UGP (UTP--glucose-1-phosphate uridylyltransferase), Drosophila melanogaster

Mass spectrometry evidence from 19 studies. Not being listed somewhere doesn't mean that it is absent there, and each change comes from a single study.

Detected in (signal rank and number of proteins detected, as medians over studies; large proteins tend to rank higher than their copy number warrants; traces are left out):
- whole body	rank 120 of 3100 (3 studies, 75 to 140)
- head	rank 260 of 5300 (3 studies, 190 to 280)
- prepupa	rank 320 of 6900 (1 study)
- female reproductive tract	rank 210 of 1700 (1 study)
- larva	rank 410 of 5100 (2 studies, 330 to 480)
- testis	rank 460 of 5700 (1 study)
- flight muscle	rank 310 of 2200 (1 study)
- S2R+ cells	rank 750 of 4200 (1 study)
- male accessory gland	rank 460 of 1500 (1 study)
- embryo	rank 510 of 1600 (1 study)
- S2 cells	rank 560 of 1400 (1 study)
- S2 cells (Drosophila melanogaster with Cricket paralysis virus)	rank 560 of 1400 (1 study)
- midgut	rank 860 of 1900 (2 studies, 690 to 1000)

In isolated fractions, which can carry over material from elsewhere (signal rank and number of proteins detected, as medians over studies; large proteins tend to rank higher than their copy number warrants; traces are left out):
- brain, mitochondria	rank 340 of 2000 (1 study)
- L2-4 cells, cytoplasm	rank 590 of 3300 (1 study)
- L2-4 cells, soluble nuclear extract	rank 940 of 3800 (1 study)
- L2-4 cells, membranes	rank 1100 of 3900 (1 study)

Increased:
- P. entomophila infection (6 h) vs uninfected — dissected guts of adult male Drosophila melanogaster — 1.8-fold (n=5)
- P. entomophila infection (16 h) vs uninfected — dissected guts of adult male Drosophila melanogaster — 1.9-fold (n=5)
- P. entomophila infection (16 h) vs uninfected — dissected guts of adult female Drosophila melanogaster — 2.4-fold (n=5)
- heterozygous atg2 mutation vs mtDNA mutator alone — whole third instar Drosophila melanogaster larvae — 2.7-fold (n=4)

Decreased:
- POLγ exonuclease-deficient mtDNA mutator vs tamas wild-type control — fat body of third instar Drosophila melanogaster larvae — 1.6-fold (n=4)
- salm knockdown vs wild type — indirect flight muscles of adult Drosophila melanogaster — 2.7-fold (n=2)

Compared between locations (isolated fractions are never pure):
- jump muscle vs flight muscle — Drosophila melanogaster — 13-fold lower (n=2)